# TG 16:1_16:1_18:0

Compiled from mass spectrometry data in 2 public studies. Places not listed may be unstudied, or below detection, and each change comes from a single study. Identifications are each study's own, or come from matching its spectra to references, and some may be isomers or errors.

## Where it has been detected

whole organism (Caenorhabditis elegans)	1 study
heart (Mus musculus)	1 study
blood plasma (Mus musculus)	1 study

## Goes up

ncl-1 RNAi vs control RNAi, day 12 of adulthood — whole Caenorhabditis elegans worms fed RNAi bacteria — 1.6× (n=5)

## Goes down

day 12 vs day 2 of adulthood, control RNAi — whole Caenorhabditis elegans worms fed RNAi bacteria — 2.5× (n=5)